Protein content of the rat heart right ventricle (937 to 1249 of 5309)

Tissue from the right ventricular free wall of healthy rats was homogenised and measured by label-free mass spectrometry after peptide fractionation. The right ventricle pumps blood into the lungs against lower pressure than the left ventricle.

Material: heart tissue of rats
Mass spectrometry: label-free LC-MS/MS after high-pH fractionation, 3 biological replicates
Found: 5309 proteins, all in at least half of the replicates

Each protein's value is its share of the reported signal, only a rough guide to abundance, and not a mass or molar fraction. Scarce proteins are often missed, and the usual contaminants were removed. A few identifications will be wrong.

Otub1 (OTU deubiquitinase, ubiquitin aldehyde binding 1); 100 ppm
Igh-6 (Ig gamma-2B chain C region); 100 ppm
Adk (adenosine kinase); 100 ppm
Plaa (Phospholipase A-2-activating protein); 100 ppm
Rsu1 (Ras suppressor protein 1); 99 ppm
Mylk (myosin light chain kinase); 99 ppm
Stat3 (Signal transducer and activator of transcription 3); 99 ppm
Eif2s1 (Eukaryotic translation initiation factor 2 subunit 1); 99 ppm
Blvra (biliverdin reductase A); 99 ppm
Ccdc51 (coiled-coil domain containing 51); 99 ppm
Gsto1 (glutathione S-transferase omega 1); 99 ppm
Dsg2 (desmoglein 2); 98 ppm
Ctsb (cathepsin B); 98 ppm
Actr1a (ARP1 actin-related protein 1 homolog A, centractin alpha (yeast)); 98 ppm
Rpl11 (ribosomal protein L11); 98 ppm
Arcn1 (archain 1); 98 ppm
Rps10 (Small ribosomal subunit protein eS10); 98 ppm
Tuba8 (Tubulin alpha-8 chain); 98 ppm
Tppp3 (Tubulin polymerization-promoting protein family member 3); 97 ppm
Calu (calumenin); 97 ppm
Mecr (mitochondrial trans-2-enoyl-CoA reductase); 97 ppm
Hist1h1b (histone cluster 1, H1b); 97 ppm
Aimp1 (aminoacyl tRNA synthetase complex-interacting multifunctional protein 1); 97 ppm
Ddah2 (dimethylarginine dimethylaminohydrolase 2); 97 ppm
Wars1 (Tryptophan--tRNA ligase, cytoplasmic); 97 ppm
Cpq (Carboxypeptidase Q); 97 ppm
Spg7 (spastic paraplegia 7 homolog (human)); 97 ppm
Oxnad1 (oxidoreductase NAD-binding domain containing 1); 97 ppm
Ube2n (similar to ubiquitin-conjugating enzyme E2N (homologous to yeast UBC13)); 97 ppm
Col6a1 (collagen, type VI, alpha 1); 97 ppm
Ganab (glucosidase, alpha); 96 ppm
Eif3h (eukaryotic translation initiation factor 3 subunit H-like); 96 ppm
Ppid (peptidylprolyl isomerase D); 96 ppm
Crip1 (Cysteine-rich protein 1); 95 ppm
Apeh (acylaminoacyl-peptide hydrolase); 95 ppm
Plin3 (perilipin 3); 95 ppm
Pitpna (Phosphatidylinositol transfer protein alpha isoform); 95 ppm
Ndufaf4 (NADH dehydrogenase (ubiquinone) complex I, assembly factor 4); 94 ppm
Nexn (nexilin (F actin binding protein)); 94 ppm
Kng1 (kininogen 1-like 1); 94 ppm
Hmces (coatomer protein complex, subunit gamma 1); 94 ppm
Clpb (ClpB caseinolytic peptidase B homolog (E. coli)); 93 ppm
Oxsm (3-oxoacyl-ACP synthase, mitochondrial); 93 ppm
Cyb5a (cytochrome b5 type A (microsomal)); 93 ppm
Gstz1 (glutathione S-transferase zeta 1); 93 ppm
Gbp1 (guanylate binding protein 1, interferon-inducible); 93 ppm
Dync1li1 (dynein cytoplasmic 1 light intermediate chain 1); 93 ppm
Eml1 (echinoderm microtubule associated protein like 1); 93 ppm
Hccs (holocytochrome c synthase); 93 ppm
Tomm70 (Mitochondrial import receptor subunit TOM70); 93 ppm
Ide (insulin degrading enzyme); 93 ppm
Ap2m1 (adaptor-related protein complex 2, mu 1 subunit); 93 ppm
Psmb3 (proteasome (prosome, macropain) subunit, beta type 3); 92 ppm
Tp53i3 (Quinone oxidoreductase-like protein 2); 92 ppm
Isoc2b (isochorismatase domain containing 2b); 92 ppm
Ppp1r3a (protein phosphatase 1, regulatory subunit 3A); 92 ppm
Actr2 (ARP2 actin-related protein 2 homolog (yeast)); 92 ppm
Acyp2 (acylphosphatase 2, muscle type); 92 ppm
ENSRNOG00000045538 (Uncharacterized protein); 91 ppm
Psmb2 (Proteasome subunit beta type-2); 91 ppm
Cul4a (cullin 4A); 91 ppm
Mars (methionyl-tRNA synthetase); 91 ppm
Eif3c (Eukaryotic translation initiation factor 3 subunit C); 91 ppm
Acp1 (Low molecular weight phosphotyrosine protein phosphatase); 91 ppm
Stat1 (signal transducer and activator of transcription 1); 91 ppm
Psmd4 (proteasome (prosome, macropain) 26S subunit, non-ATPase, 4); 91 ppm
Trim55 (tripartite motif-containing 55); 90 ppm
Hagh (hydroxyacyl glutathione hydrolase); 90 ppm
Dynll1 (Dynein light chain 1, cytoplasmic); 90 ppm
Rpl28 (ribosomal protein L28-like); 90 ppm
Arl6ip5 (PRA1 family protein 3); 90 ppm
Xpnpep1 (X-prolyl aminopeptidase (aminopeptidase P) 1, soluble); 89 ppm
Zbed5 (zinc finger, BED-type containing 5); 89 ppm
Dusp3 (dual specificity phosphatase 3); 89 ppm
Ptges3 (prostaglandin E synthase 3 (cytosolic)); 89 ppm
Prkaa2 (protein kinase, AMP-activated, alpha 2 catalytic subunit); 89 ppm
Slc27a1 (solute carrier family 27 (fatty acid transporter), member 1); 89 ppm
Set (protein kinase N3); 89 ppm
Bpgm (2,3-bisphosphoglycerate mutase); 89 ppm
Rab21 (Ras-related protein Rab-21); 88 ppm
Clic1 (chloride intracellular channel 1); 88 ppm
Thop1 (Thimet oligopeptidase); 88 ppm
Spryd4 (SPRY domain-containing protein 4); 88 ppm
Pfkp (ATP-dependent 6-phosphofructokinase, platelet type); 88 ppm
Pdia4 (protein disulfide isomerase family A, member 4); 88 ppm
Cops2 (COP9 signalosome subunit 2); 88 ppm
Asah1 (N-acylsphingosine amidohydrolase (acid ceramidase) 1); 88 ppm
Abce1 (ATP-binding cassette, subfamily E (OABP), member 1); 88 ppm
Ppp2r5a (protein phosphatase 2, regulatory subunit B, alpha); 88 ppm
Erp44 (endoplasmic reticulum protein 44); 88 ppm
Copb1 (coatomer protein complex, subunit beta 1); 87 ppm
Prps1 (phosphoribosyl pyrophosphate synthetase 1); 87 ppm
Clpx (ATP-dependent clpX-like chaperone, mitochondrial); 87 ppm
Strap (Serine-threonine kinase receptor-associated protein); 87 ppm
Nceh1 (Neutral cholesterol ester hydrolase 1); 87 ppm
Atp6v1b2 (V-type proton ATPase subunit B, brain isoform); 87 ppm
Ube2m (ubiquitin-conjugating enzyme E2M); 87 ppm
Cryz (Quinone oxidoreductase); 87 ppm
Ahsa1 (AHA1, activator of heat shock 90kDa protein ATPase homolog 1 (yeast)); 87 ppm
Fbln5 (fibulin 5); 87 ppm
G3bp1 (GTPase activating protein (SH3 domain) binding protein 1); 87 ppm
S100a10 (S100 calcium binding protein A10); 87 ppm
Iba57 (IBA57, iron-sulfur cluster assembly homolog (S. cerevisiae)); 87 ppm
Lman1 (lectin, mannose-binding, 1); 86 ppm
MGC94207 (similar to RIKEN cDNA C030006K11); 86 ppm
Hp1bp3 (heterochromatin protein 1, binding protein 3); 86 ppm
Map2k1 (mitogen activated protein kinase kinase 1); 86 ppm
Cald1 (caldesmon 1); 86 ppm
Mpi (Mannose-6-phosphate isomerase); 86 ppm
Rpl26 (ribosomal protein L26); 86 ppm
Esyt1 (extended synaptotagmin-like protein 1); 86 ppm
Sec23a (Sec23 homolog A (S. cerevisiae)); 86 ppm
Matr3 (matrin 3); 85 ppm
ENSRNOG00000049677 (Uncharacterized protein); 85 ppm
Gspt1 (G1 to S phase transition 1); 85 ppm
Cltb (Clathrin light chain B); 85 ppm
Mpc1 (mitochondrial pyruvate carrier 1); 85 ppm
C7 (complement component 7); 85 ppm
Fxr1 (rCG41429-like); 84 ppm
Tars2 (threonyl-tRNA synthetase 2, mitochondrial (putative)); 84 ppm
Cox17 (COX17 cytochrome c oxidase copper chaperone); 84 ppm
S100a11 (Protein S100-A11); 84 ppm
Myo18a (myosin XVIIIa); 84 ppm
Podxl (podocalyxin-like); 84 ppm
Prosc (proline synthetase co-transcribed homolog (bacterial)); 84 ppm
Lpp (LIM domain containing preferred translocation partner in lipoma); 84 ppm
Clpp (caseinolytic mitochondrial matrix peptidase proteolytic subunit); 84 ppm
Bcl2l13 (BCL2-like 13 (apoptosis facilitator)); 83 ppm
Uso1 (USO1 vesicle transport factor); 83 ppm
Cd9 (CD9 antigen); 83 ppm
Osbp (oxysterol binding protein); 83 ppm
Serpina4 (serpin peptidase inhibitor, clade A (alpha-1 antiproteinase, antitrypsin), member 4); 83 ppm
Farsb (phenylalanyl-tRNA synthetase, beta subunit); 82 ppm
Rps24 (ribosomal protein S24-like); 82 ppm
Nppa (Natriuretic peptides A); 82 ppm
Tom1 (target of myb1 (chicken)); 82 ppm
Usp48 (ubiquitin carboxyl-terminal hydrolase 48-like); 82 ppm
Impdh2 (IMP (inosine 5-monophosphate) dehydrogenase 2); 81 ppm
Upf1 (UPF1 regulator of nonsense transcripts homolog (yeast)); 81 ppm
Plcb4 (phospholipase C, beta 4); 81 ppm
Rdx (radixin); 81 ppm
Tmlhe (Trimethyllysine dioxygenase, mitochondrial); 81 ppm
Tardbp (TAR DNA binding protein); 81 ppm
Prkag1 (protein kinase, AMP-activated, gamma 1 non-catalytic subunit); 81 ppm
Pgm2 (phosphoglucomutase 2); 81 ppm
Cbr4 (3-oxoacyl-[acyl-carrier-protein] reductase); 81 ppm
Col15a1 (collagen, type XV, alpha 1); 81 ppm
Fech (ferrochelatase); 80 ppm
Actn1 (actinin, alpha 1); 80 ppm
Bgn (biglycan); 80 ppm
Aarsd1 (Alanyl-tRNA editing protein Aarsd1); 80 ppm
Rpl9 (Large ribosomal subunit protein uL6); 80 ppm
Yars (tyrosyl-tRNA synthetase); 80 ppm
Rpn2 (ribophorin II); 80 ppm
Psmd5 (proteasome (prosome, macropain) 26S subunit, non-ATPase, 5); 80 ppm
Rab6a (RAB6A, member RAS oncogene family); 80 ppm
Rps28 (Small ribosomal subunit protein eS28); 80 ppm
Ctnnd1 (catenin (cadherin associated protein), delta 1); 80 ppm
Csde1 (cold shock domain containing E1, RNA binding); 80 ppm
Add1 (adducin 1 (alpha)); 79 ppm
Mrpl37 (Large ribosomal subunit protein mL37); 79 ppm
Usp9x (ubiquitin specific peptidase 9, X-linked); 79 ppm
Ptcd3 (Pentatricopeptide repeat domain 3); 79 ppm
Lpl (lipoprotein lipase); 79 ppm
Cast (calpastatin); 79 ppm
Asph (aspartate-beta-hydroxylase); 79 ppm
Itpa (inosine triphosphatase (nucleoside triphosphate pyrophosphatase)); 78 ppm
Kyat1 (cysteine conjugate-beta lyase, cytoplasmic); 78 ppm
Napa (N-ethylmaleimide-sensitive factor attachment protein, alpha); 78 ppm
Dmac2l (ATP synthase subunit s, mitochondrial); 78 ppm
Ctbp1 (C-terminal binding protein 1); 78 ppm
Pacs1 (Phosphofurin acidic cluster sorting protein 1); 78 ppm
Snx2 (sorting nexin 2); 78 ppm
Usp24 (ubiquitin specific peptidase 24); 77 ppm
Vps29 (vacuolar protein sorting 29 homolog (S. cerevisiae)); 77 ppm
Cul1 (cullin 1); 77 ppm
Txnrd1 (thioredoxin reductase 1); 77 ppm
F13a1 (coagulation factor XIII, A1 polypeptide); 77 ppm
Capg (capping protein (actin filament), gelsolin-like); 77 ppm
Akr1c9 (3-alpha-hydroxysteroid dehydrogenase); 77 ppm
Rpl36 (ribosomal protein L36); 77 ppm
Usp14 (ubiquitin specific peptidase 14 (tRNA-guanine transglycosylase)); 77 ppm
Sh3bgr (SH3 domain binding glutamate-rich protein); 77 ppm
Pcyt2 (phosphate cytidylyltransferase 2, ethanolamine); 77 ppm
Me1 (malic enzyme 1, NADP(+)-dependent, cytosolic); 77 ppm
Ppp5c (Serine/threonine-protein phosphatase 5); 77 ppm
Igf2r (insulin-like growth factor 2 receptor); 77 ppm
Rps17 (Small ribosomal subunit protein eS17); 76 ppm
Mgll (Monoglyceride lipase); 76 ppm
Pnpo (Pyridoxine-5'-phosphate oxidase); 76 ppm
Prodh1 (proline dehydrogenase (oxidase) 1); 76 ppm
Aars1 (Alanine--tRNA ligase, cytoplasmic); 76 ppm
Rps21 (ribosomal protein S21); 76 ppm
Cpne3 (copine III); 76 ppm
Tpr (translocated promoter region, nuclear basket protein); 76 ppm
Parp1 (Poly [ADP-ribose] polymerase 1); 75 ppm
Ndufa3 (similar to NADH-ubiquinone oxidoreductase B9 subunit (Complex I-B9) (CI-B9)); 75 ppm
Gpd2 (glycerol-3-phosphate dehydrogenase 2, mitochondrial); 75 ppm
Cdc37 (cell division cycle 37); 75 ppm
Cmpk1 (cytidine monophosphate (UMP-CMP) kinase 1); 75 ppm
Vps13c (vacuolar protein sorting 13C (yeast)); 75 ppm
Capns1 (calpain small subunit 1-like); 75 ppm
Rtn2 (Reticulon-2); 75 ppm
Ckap5 (cytoskeleton associated protein 5); 75 ppm
Pank4 (pantothenate kinase 4); 75 ppm
Ttr (transthyretin); 75 ppm
Isoc1 (isochorismatase domain containing 1); 75 ppm
Ppp1r7 (protein phosphatase 1, regulatory subunit 7); 75 ppm
Mrps22 (mitochondrial ribosomal protein S22); 75 ppm
Rpl32 (Large ribosomal subunit protein eL32); 75 ppm
Slc9a3r2 (solute carrier family 9, subfamily A (NHE3, cation proton antiporter 3), member 3 regulator 2); 75 ppm
Eif5 (Eukaryotic translation initiation factor 5); 74 ppm
Gpt (Alanine aminotransferase 1); 74 ppm
Serpina3m (serine (or cysteine) proteinase inhibitor, clade A, member 3M); 74 ppm
Uap1l1 (UDP-N-acteylglucosamine pyrophosphorylase 1-like 1); 74 ppm
Rpl23 (ribosomal protein L23); 74 ppm
Sh3kbp1 (SH3 domain-containing kinase-binding protein 1); 74 ppm
Ssbp1 (single-stranded DNA binding protein 1, mitochondrial); 74 ppm
Cops3 (COP9 signalosome subunit 3); 74 ppm
Dhrs7c (Dehydrogenase/reductase SDR family member 7C); 74 ppm
Stoml2 (Stomatin-like protein 2, mitochondrial); 74 ppm
Prdx4 (peroxiredoxin 4); 74 ppm
Huwe1 (HECT, UBA and WWE domain containing 1); 74 ppm
Farsa (Phenylalanine--tRNA ligase alpha subunit); 74 ppm
Serpinf2 (serpin peptidase inhibitor, clade F (alpha-2 antiplasmin, pigment epithelium derived factor), member 2); 74 ppm
Uggt1 (UDP-glucose:glycoprotein glucosyltransferase 1); 74 ppm
Nedd4 (neural precursor cell expressed, developmentally down-regulated 4, E3 ubiquitin protein ligase); 73 ppm
Obsl1 (Obscurin-like protein 1); 73 ppm
Sgcd (sarcoglycan, delta (dystrophin-associated glycoprotein)); 73 ppm
Rnpep (arginyl aminopeptidase (aminopeptidase B)); 73 ppm
Ckap4 (cytoskeleton-associated protein 4); 73 ppm
Sparc (secreted protein, acidic, cysteine-rich (osteonectin)); 73 ppm
Pdlim3 (PDZ and LIM domain 3); 73 ppm
Fn1 (fibronectin 1); 73 ppm
Slirp (SRA stem-loop interacting RNA binding protein); 73 ppm
Pafah1b2 (platelet-activating factor acetylhydrolase 1b, catalytic subunit 2); 72 ppm
Nono (Non-POU domain-containing octamer-binding protein); 72 ppm
Slc25a42 (Mitochondrial coenzyme A transporter SLC25A42); 72 ppm
Fyco1 (FYVE and coiled-coil domain containing 1); 72 ppm
Gmps (guanine monphosphate synthase); 72 ppm
Ranbp2 (E3 SUMO-protein ligase RanBP2-like); 72 ppm
ENSRNOG00000039562 (Guanine nucleotide-binding protein subunit gamma); 72 ppm
Rras2 (related RAS viral (r-ras) oncogene homolog 2); 72 ppm
Numa1 (nuclear mitotic apparatus protein 1); 71 ppm
Zyx (zyxin); 71 ppm
Gpsm1 (G-protein signaling modulator 1); 71 ppm
C5 (Complement C5 C5a anaphylatoxin); 71 ppm
Tnni3k (TNNI3 interacting kinase); 71 ppm
Rabggta (Rab geranylgeranyltransferase, alpha subunit); 71 ppm
Alad (Delta-aminolevulinic acid dehydratase); 71 ppm
Kank2 (KN motif and ankyrin repeat domain-containing protein 2); 71 ppm
Oxsr1 (oxidative-stress responsive 1); 70 ppm
Ddost (dolichyl-diphosphooligosaccharide-protein glycosyltransferase); 70 ppm
Lnpep (Leucyl-cystinyl aminopeptidase); 70 ppm
Cstf2t (cleavage stimulation factor, 3 pre-RNA, subunit 2, 64kDa, tau variant); 70 ppm
Akap2 (A kinase (PRKA) anchor protein 2); 70 ppm
Eef1b2 (Elongation factor 1-beta); 70 ppm
Por (P450 (cytochrome) oxidoreductase); 70 ppm
Comt (Catechol O-methyltransferase); 70 ppm
Lancl1 (LanC lantibiotic synthetase component C-like 1 (bacterial)); 70 ppm
Trnt1 (CCA tRNA nucleotidyltransferase 1, mitochondrial-like); 69 ppm
Blmh (bleomycin hydrolase); 69 ppm
Ogn (mimecan-like); 69 ppm
Cd81 (Cd81 molecule); 69 ppm
Synpo2 (synaptopodin 2); 69 ppm
Spag9 (sperm associated antigen 9); 69 ppm
Eml2 (echinoderm microtubule associated protein like 2); 69 ppm
Pon1 (paraoxonase 1); 69 ppm
Ube2d3 (Ubiquitin-conjugating enzyme E2 D3); 69 ppm
Ptpmt1 (protein tyrosine phosphatase, mitochondrial 1); 69 ppm
Skp1 (S-phase kinase-associated protein 1); 69 ppm
Epb41 (erythrocyte membrane protein band 4.1); 69 ppm
Cyb5r1 (cytochrome b5 reductase 1); 69 ppm
Vnn1 (vanin 1); 69 ppm
Sacm1l (SAC1 suppressor of actin mutations 1-like (yeast)); 69 ppm
Rtcd1 (RNA terminal phosphate cyclase domain 1); 69 ppm
Syne1 (spectrin repeat containing, nuclear envelope 1); 68 ppm
Arpc3 (actin related protein 2/3 complex, subunit 3); 68 ppm
Akap1 (A kinase (PRKA) anchor protein 1); 68 ppm
Hnrnpr (heterogeneous nuclear ribonucleoprotein R); 68 ppm
Glg1 (golgi glycoprotein 1); 68 ppm
Tacc2 (transforming, acidic coiled-coil containing protein 2); 68 ppm
Gstm1 (glutathione S-transferase mu 1); 68 ppm
Timm8b (Mitochondrial import inner membrane translocase subunit Tim8 B); 68 ppm
Isoc2a (similar to isochorismatase domain containing 2); 68 ppm
Mypn (myopalladin); 68 ppm
Cacna2d1 (calcium channel, voltage-dependent, alpha2/delta subunit 1); 68 ppm
Carhsp1 (Calcium-regulated heat stable protein 1); 67 ppm
Hnrnpm (heterogeneous nuclear ribonucleoprotein M); 67 ppm
Mrps27 (mitochondrial ribosomal protein S27); 67 ppm
Hnrnpc (heterogeneous nuclear ribonucleoproteins C1/C2-like); 67 ppm
Rad23b (UV excision repair protein RAD23 homolog B); 67 ppm
Parvb (parvin, beta); 67 ppm
Dpp4 (dipeptidylpeptidase 4); 67 ppm
Eif4b (eukaryotic translation initiation factor 4B); 67 ppm
LOC684828 (similar to Histone H1.2 (H1 VAR.1) (H1c)); 67 ppm
Gnb3 (Guanine nucleotide-binding protein G(I)/G(S)/G(T) subunit beta-3); 67 ppm
Pak2 (Serine/threonine-protein kinase PAK 2); 67 ppm
Cox7a2l (cytochrome c oxidase subunit VIIa polypeptide 2 like); 67 ppm
Glrx5 (glutaredoxin 5); 67 ppm
RGD1561252 (similar to Ubiquitin carboxyl-terminal hydrolase isozyme L3 (Ubiquitin thiolesterase L3)); 67 ppm
Cd59 (CD59 glycoprotein); 67 ppm
Memo1 (Protein MEMO1); 67 ppm
Asmtl (acetylserotonin O-methyltransferase-like); 66 ppm
Arl8b (ADP-ribosylation factor-like 8B); 66 ppm
Cops6 (COP9 signalosome subunit 6); 66 ppm
Nadkd1 (NAD kinase 2, mitochondrial); 66 ppm
Pdcd5 (programmed cell death 5); 66 ppm
Tmem143 (transmembrane protein 143); 66 ppm
Ighg3 (Immunoglobulin heavy constant gamma 3); 66 ppm
Nudt2 (Bis(5'-nucleosyl)-tetraphosphatase [asymmetrical]); 66 ppm
Ap2a1 (adaptor-related protein complex 2, alpha 1 subunit); 66 ppm
Npepl1 (aminopeptidase-like 1); 66 ppm